## Homo sapiens SLC16A7 (Monocarboxylate transporter 2)

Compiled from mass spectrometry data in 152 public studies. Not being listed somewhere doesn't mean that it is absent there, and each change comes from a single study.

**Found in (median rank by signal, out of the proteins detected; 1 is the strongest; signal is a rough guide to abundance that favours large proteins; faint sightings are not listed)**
adipocytes; rank 1400 of 3700 (2 studies, 800 to 2000)
thoracic aorta; rank 1900 of 6800 (1 study)
heart left ventricle; rank 2100 of 6800 (2 studies, 1800 to 2300)
MDA-MB-231-LM2 cells; rank 1900 of 5600 (1 study)
synovial membrane; rank 2300 of 7000 (1 study)
Ewing sarcoma cells; rank 2400 of 7300 (1 study)
visceral adipose tissue; rank 1400 of 2400 (2 studies, 1300 to 1500)
Kasumi-1 cells; rank 1900 of 4500 (1 study)
kidney cortex; rank 2400 of 6200 (1 study)
myocardium; rank 2400 of 6000 (1 study)
brown adipocytes; rank 1700 of 3100 (1 study)
left ventricle; rank 2200 of 5000 (5 studies, 1200 to 2600)
platelets; rank 1900 of 3800 (2 studies, 1800 to 2100)
subcutaneous adipose tissue; rank 2100 of 3900 (3 studies, 1300 to 2100)
left atrium; rank 2400 of 5300 (1 study)
iPSC-derived cardioids; rank 2300 of 4600 (1 study)
Capan-2 cells; rank 2400 of 4900 (1 study)
A673 cells; rank 2800 of 6300 (1 study)
heart; rank 2400 of 4300 (2 studies, 2100 to 2700)
LPS141 cells; rank 3300 of 8200 (1 study)
prefrontal cortex; rank 3300 of 8500 (1 study)
pancreatic islets; rank 2500 of 4700 (1 study)
IMR-90 cells; rank 3200 of 7500 (1 study)
cerebral cortex; rank 2900 of 6200 (2 studies, 2700 to 3100)
pancreas; rank 2900 of 6200 (1 study)
interventricular septum; rank 2800 of 5400 (1 study)
right atrium; rank 2700 of 5200 (2 studies, 2700 to 2800)
peripheral blood mononuclear cells; rank 3200 of 6600 (1 study)
dermal fibroblasts; rank 3000 of 5800 (4 studies, 1000 to 3800)
SK-MEL-147 cells; rank 3600 of 8000 (1 study)
adrenal gland; rank 3200 of 6300 (1 study)
K029A cells; rank 3200 of 6300 (1 study)
Huh7 cells (Homo sapiens with Severe acute respiratory syndrome coronavirus 2); rank 3600 of 7600 (1 study)
Huh7 cells; rank 3600 of 7500 (6 studies, 2000 to 5200)
Huh7 cells (Homo sapiens with MERS coronavirus); rank 3400 of 6900 (1 study)
right atrial appendage; rank 2600 of 3900 (1 study)
1BR3-hTERT cells; rank 3600 of 7400 (1 study)
kidney tubulointerstitium; rank 3500 of 6800 (1 study)
proximal tubular epithelial cells; rank 3400 of 6400 (1 study)
cultured adipocytes; rank 3300 of 6000 (1 study)
NCI-H929 cells; rank 4000 of 8500 (1 study)
occipital artery; rank 2900 of 4200 (1 study)
iPSC-derived cardiomyocytes; rank 3500 of 6000 (1 study)
MCF10A cells; rank 3800 of 6800 (4 studies, 2200 to 5100)
Jurkat cells; rank 4000 of 7500 (3 studies, 4000 to 6100)
articular chondrocytes; rank 4000 of 7200 (1 study)
THP-1 cells; rank 3800 of 6200 (3 studies, 3300 to 4700)
T-REx-293 cells; rank 4500 of 8900 (1 study)
temporal cortex; rank 3500 of 5300 (1 study)
NCI-H2030 cells; rank 3800 of 6200 (1 study)
induced hepatocytes; rank 3700 of 5900 (1 study)
DAOY cells; rank 4100 of 7000 (1 study)
NB1 cells; rank 4000 of 6700 (1 study)
A549 cells; rank 4000 of 6800 (2 studies, 3600 to 4500)
breast; rank 4200 of 7300 (1 study)
BLM cells; rank 4300 of 7700 (1 study)
Calu-3 cells; rank 4300 of 7400 (2 studies, 3500 to 5000)
LM2 cells; rank 4300 of 7400 (1 study)
SaOS-2 cells; rank 4200 of 7000 (1 study)
HT-29 cells; rank 4600 of 8300 (2 studies, 2800 to 6400)
metastatic pancreatic ductal adenocarcinoma tumor; rank 4200 of 7000 (1 study)
SEM cells; rank 4600 of 8100 (1 study)
exocrine pancreas; rank 4200 of 6700 (1 study)
HEL92.1.7 cells; rank 3900 of 5800 (1 study)
kidney tubular epithelial cells; rank 4900 of 9200 (1 study)
Huh7 cells (Homo sapiens with SARS coronavirus); rank 4100 of 6500 (1 study)
mesangial cells; rank 4200 of 6800 (1 study)
pericytes; rank 4200 of 6500 (1 study)
Calu-3 cells (Homo sapiens with Severe acute respiratory syndrome coronavirus 2); rank 4500 of 7500 (2 studies, 3800 to 5200)
fibroblasts (Homo sapiens with Murine respirovirus); rank 4500 of 7300 (1 study)
foreskin fibroblasts; rank 5000 of 8800 (1 study)
U2OS cells; rank 4200 of 6400 (1 study)
white matter; rank 4400 of 6900 (1 study)
MDA-MB-231 cells; rank 4300 of 6500 (6 studies, 730 to 6000)
MCF7 and T47D cells; rank 4600 of 7400 (1 study)
pericytes (Homo sapiens with Severe acute respiratory syndrome coronavirus 2); rank 4400 of 6500 (1 study)
MCF7 cells; rank 4900 of 7800 (3 studies, 4100 to 5100)
pericytes (Homo sapiens with Human immunodeficiency virus 1 with Severe acute respiratory syndrome coronavirus 2); rank 4500 of 6500 (1 study)
CD4+ T cells; rank 4900 of 7700 (1 study)
fibroblasts; rank 4800 of 7500 (2 studies, 4400 to 5200)
SK-N-BE(2) cells; rank 4900 of 7600 (1 study)
HMy2.C1R cells; rank 5000 of 7700 (1 study)
skin fibroblasts; rank 5000 of 7300 (2 studies, 3800 to 6100)
iPSC-derived retinal pigment epithelium; rank 5100 of 7600 (1 study)
A375 cells; rank 5400 of 8600 (2 studies, 5300 to 5600)
renal proximal tubular epithelial cells; rank 5200 of 7500 (1 study)
hippocampal graft (Homo sapiens with Mus musculus); rank 5300 of 7600 (1 study)
renal proximal tubular epithelial cells (Homo sapiens with BK polyomavirus); rank 5300 of 7500 (1 study)
PSN1 cells; rank 6000 of 8900 (1 study)
embryonic stem cells; rank 6200 of 8900 (1 study)
NCI-H660 cells; rank 6400 of 9500 (1 study)

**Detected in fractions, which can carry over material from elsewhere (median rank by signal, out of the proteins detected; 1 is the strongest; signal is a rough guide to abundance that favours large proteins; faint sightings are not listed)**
NGP cells, plasma membrane; rank 520 of 5500 (1 study)
IMR-5 cells, plasma membrane; rank 1100 of 4500 (1 study)
Jurkat cells, extracellular vesicles; rank 1300 of 4600 (1 study)

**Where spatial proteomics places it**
plasma membrane; liver, SGBS adipocytes, THP-1 cells, iNeurons

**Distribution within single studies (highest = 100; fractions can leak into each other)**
biliary tract cancer cell lines 100, pleura cancer cell lines 48, pancreas cancer cell lines 43, thyroid cancer cells 42, down to autonomic ganglia cancer cell lines 9
HCC70 cells 100, MCF7 cells 67, HCC1937 cells 31, HCC1187 cells 11, down to LCC2 cells 8
HCC38 cells 100, MCF7 cells 89, MDA-MB-157 cells 32, SUM149PT cells 30, down to T47D cells 14
MDA-MB-231 cells 100, HCC1937 cells 77, HCC1599 cells 23, SUM185PE cells 14, down to HCC2157 cells 10
HT-29 cells 100, induced pluripotent stem cells 33, RKO cells 12
TALL-104 cells 100, SEM cells 79, CCRF-CEM cells 78, NALL-1 cells 67, down to REH cells 11
adipocytes 100, white adipose tissue 74, stromal vascular fraction 25
LPS141 cells 100, SK-MEL-147 cells 76, NCI-H2030 cells 66, MCF7 cells 60, down to BLM cells 50
fractions of MDA-MB-231 cells: large extracellular vesicles 100, motile vesicles 71, small extracellular vesicles 52, blebbisomes 44

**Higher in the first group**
6 Gy irradiation (48 h) vs untreated, in PBRM1 knockout cells, in human 1BR3-hTERT immortalized fibroblasts: 1.5-fold (n=2)
osteogenic induction for 14 days vs growth medium (day 0), mock control cells, in human ASC/TERT1 adipose-derived mesenchymal stem cells carrying an empty vector: 1.8-fold (n=3)
rosiglitazone vs solvent control, in adipocytes differentiated in culture from stromal vascular fraction cells of human subcutaneous adipose tissue: 9.9-fold (n=7)
gefitinib-resistant HCC827/GR vs parental HCC827, in human HCC827 lung adenocarcinoma cells: 4.1-fold (n=3)
indisulam (24 h) vs DMSO, in human HCT116 cells: 1.6-fold (n=6)
HNF4A DNA-binding domain deletion vs wild type, at day 16, in immature hepatocytes (day 16 of differentiation) derived from human embryonic stem cells: 2-fold (n=4)
MG132 (from 2 h after infection) vs no MG132, in vaccinia virus infection at 12 h, in human HFFF-TERT fibroblasts: 1.4-fold (n=3)
Inflachromene (5 days) vs untreated, in proliferative early-passage human IMR90 lung fibroblasts: 1.6-fold (n=3)
induced hepatocytes vs iPSCs, both control, in induced hepatocytes differentiated from human iPSCs in culture vs human induced pluripotent stem cells: 2.7-fold (n=5)
day 1 vs day 0 of neuronal differentiation, in H9 human embryonic stem cells differentiating into induced neurons by NGN2 induction: 3.1-fold (n=2)
day 2 vs day 0 of neuronal differentiation, in H9 human embryonic stem cells differentiating into induced neurons by NGN2 induction: 4.3-fold (n=2)
day 4 vs day 0 of neuronal differentiation, in H9 human embryonic stem cells differentiating into induced neurons by NGN2 induction: 4.5-fold (n=2)
day 6 vs day 0 of neuronal differentiation, in H9 human embryonic stem cells differentiating into induced neurons by NGN2 induction: 3.7-fold (n=2); this study has 3 more such comparisons
imatinib-resistant ImR vs parental K562, both drug-free, in human K562 chronic myeloid leukemia cells and their imatinib-resistant derivative ImR: 4.5-fold (n=4)
PUM2 siRNA vs non-targeting siRNA, in human KGN granulosa tumor cells: 1.8-fold (n=3)
DOT1L inhibitor plus EZH2 inhibitor vs DMSO, in human OCI-Ly8 diffuse large B cell lymphoma cells: 2-fold (n=4)
rosiglitazone vs DMSO (8 days), in in vitro differentiated human SGBS adipocytes: 1.6-fold (n=3)
10 µM TBBPS vs DMSO (8 days), in in vitro differentiated human SGBS adipocytes: 1.6-fold (n=4)
10 µM TCBPS vs DMSO (8 days), in in vitro differentiated human SGBS adipocytes: 1.6-fold (n=4)
chloroquine vs untreated, in small extracellular vesicles from human triple-negative breast cancer cells: 1.4-fold (n=3)

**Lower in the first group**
TGS1 knockdown vs control shRNA, in human acute myeloid leukaemia cells: 1.7-fold (n=3)
EBV infection (14 days) vs uninfected, in primary B cells isolated from human peripheral blood and cultured: 1.4-fold (n=3)
triple-negative breast tumor vs matched adjacent non-tumor tissue, in surgically resected breast tissue from patients with triple-negative breast cancer: 7.6-fold (n=9)
hypoxia (1% O2, 1 week) vs normoxia (21% O2), in human HEK293 wild-type cells: 1.8-fold (n=3)
iPSC 201B7 vs parental dermal fibroblasts, in human induced pluripotent stem cells 201B7 vs human dermal fibroblasts HDF1388 in culture: quantified only in Fibroblasts (n=3)
HSV-1 (MOI 1, 5 days) vs mock infection, in human iPSC-derived (KOLF2.1J) neurons differentiated for 21 days: 1.6-fold (n=3)
LNCaP prostate cancer cells vs benign RWPE-1 cells, both in MEM, in human LNCaP prostate cancer cells vs human RWPE-1 benign prostate epithelial cells: quantified only in RWPE-1 MEM (n=3)
TGF-β1 (10 days) vs untreated, in human MCF10A cells: 1.7-fold (n=2)
palbociclib (24 h) vs DMSO, in human MM.1S multiple myeloma cells: 1.4-fold (n=2)
interferon gamma (M1 polarisation) vs M-CSF-only control, in surface proteins of human monocyte-derived macrophages differentiated in culture from CD14+ blood monocytes: 3.5-fold (n=2)
PC3 prostate cancer cells vs benign RWPE-1 cells, both in MEM, in human PC3 prostate cancer cells vs human RWPE-1 benign prostate epithelial cells: 5.1-fold (n=3)
palbociclib alone (enlarged) vs palbociclib plus Torin1 for 6 days, in human RPE1 cells arrested in G1 with palbociclib: 1.3-fold (n=3)
enlarged cells vs contact-inhibited cells, both in palbociclib for 6 days, in human RPE1 cells arrested in G1 with palbociclib: 1.4-fold (n=3)
CTCF degradation by IAA (24 h) vs untreated, in human SEM B-cell acute lymphoblastic leukemia cells carrying an auxin-inducible degron on CTCF: 1.4-fold (n=3)
CTCF degradation by IAA (48 h) vs untreated, in human SEM B-cell acute lymphoblastic leukemia cells carrying an auxin-inducible degron on CTCF: 1.6-fold (n=3)
10 µM TCBPA vs DMSO (8 days), in in vitro differentiated human SGBS adipocytes: 2-fold (n=4)
early-onset Alzheimer's disease vs age-matched cognitively unimpaired younger controls, in post-mortem middle temporal lobe grey matter from human donors: 1.7-fold (n=11)
reconditioning with whole blood vs decellularized, in tissue-engineered human veins: 2.3-fold (n=15)

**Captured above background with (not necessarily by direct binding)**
anti-PD-L1 proximity biotinylation pull-down vs IgG1 isotype control, in streptavidin pull-downs of surface proximity-biotinylated proteins from human BLM melanoma cells: 4.9-fold (n=3)
E273T envelope pull-down vs control pull-down, in anti-FLAG pull-downs from human HaCaT keratinocytes expressing FLAG-tagged dengue virus envelope protein: quantified only in HaCaT E273T (n=3)
SFB-FAM134B pull-down vs SFB-empty pull-down, both with non-targeting siRNA, in pull-downs of SFB-tagged proteins from human HEK293T cells: quantified only in FAM134B NT (n=3)
wild-type envelope pull-down vs control pull-down, in anti-FLAG pull-downs from human Huh7 cells expressing FLAG-tagged dengue virus envelope protein: 8.1-fold (n=3)
E273T envelope pull-down vs control pull-down, in anti-FLAG pull-downs from human Huh7 cells expressing FLAG-tagged dengue virus envelope protein: 8-fold (n=3)
probe XO44 (2 µM, 1 h) vs DMSO, in probe-labelled proteins enriched by NeutrAvidin pull-down from human Jurkat cells: 5.7-fold (n=3)
XO44 probe vs DMSO without probe, in streptavidin pull-downs from human RPE1 cells: quantified only in RPE1 XO44 (n=2)
surface-biotinylated capture vs control capture, normoxia, in streptavidin pull-downs from human U87MG glioma cells: 4.3-fold (n=3)
endocytosed biotinylated capture vs control capture, normoxia, in streptavidin pull-downs from human U87MG glioma cells: 10-fold (n=3)

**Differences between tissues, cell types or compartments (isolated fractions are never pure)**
primary adipocytes vs stromal vascular fraction, in Homo sapiens: 4-fold higher (n=7)
membrane/organelle fraction vs cytosol, resting cells, in Homo sapiens CD4+ T cells: 2.7-fold higher (n=3)
HT-29 cells vs iPSCs, in Homo sapiens: 3.1-fold higher (n=3)
30,000 g pellet vs 10,000 g pellet, in extracellular vesicles from conditioned medium of human Jurkat cells: 1.7-fold higher (n=3)
100,000 g pellet vs 10,000 g pellet, in extracellular vesicles from conditioned medium of human Jurkat cells: 2.8-fold higher (n=3)
whole adipose tissue vs stromal vascular fraction, in Homo sapiens: 2.9-fold higher (n=7)

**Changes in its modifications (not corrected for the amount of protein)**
K463 ubiquitination (GlyGly on lysine) (O60669): serpinc1 overexpression vs control lentivirus, in human HepG2 cells stably transduced with lentivirus: 2-fold higher (n=3)
S218 phosphorylation (O60669): kinase-dead DYRK1A(K188R)-SFB vs wild-type DYRK1A-SFB overexpression, in human RPE-1 retinal pigment epithelial cells: 2.2-fold higher (n=4)
S219 phosphorylation (O60669): kinase-dead DYRK1A(K188R)-SFB vs wild-type DYRK1A-SFB overexpression, in human RPE-1 retinal pigment epithelial cells: 2.2-fold higher (n=4)
S448 phosphorylation (O60669): HBSS starvation (1 h) vs fed DMEM, in human A549 cells: 1.6-fold lower (n=6)
S448 phosphorylation (O60669): 10% serum (10 min) vs untreated, in human HaCaT cells: 2.9-fold lower (n=4)
S448 phosphorylation (O60669): USP7 inhibitor (4 h) vs untreated, in human retinal pigment epithelial cells: 1.3-fold higher (n=2)
S448 phosphorylation (O60669): 2 µM rosiglitazone vs solvent control, in differentiated human SGBS adipocytes at day 12: 1.8-fold higher (n=4)
S448 phosphorylation (O60669): differentiated adipocytes (solvent) vs preadipocytes, in differentiated human SGBS adipocytes at day 12 vs human SGBS preadipocytes: 6.5-fold higher (n=4)
S448 phosphorylation (O60669): SCF (30 min) vs untreated, in human skin-derived mast cells cultured from skin: 2.2-fold lower (n=3)
S448 phosphorylation (O60669): SCF (30 min) vs untreated, in human skin-derived mast cells cultured from foreskin tissue: 2.2-fold lower (n=3)
S472 phosphorylation (O60669): 30 min anti-IgM stimulation vs unstimulated, both with DMSO solvent, in human BL-2 Burkitt lymphoma cells: 1.6-fold higher (n=2)
S472 phosphorylation (O60669): 10% serum (10 min) vs untreated, in human HaCaT cells: 2.7-fold higher (n=4)
S472 phosphorylation (O60669): 10% serum (10 min) vs untreated, in human ML-1 cells: 1.6-fold higher (n=4)
S472 phosphorylation (O60669): DYRK1A(WT)-SFB overexpression vs parental, in human RPE-1 retinal pigment epithelial cells: 1.5-fold higher (n=4)
T471 phosphorylation (O60669): CRP-XL (10 µg/ml, 5 min) vs resting, in washed blood platelets from healthy adult volunteers: 2.3-fold higher (n=5)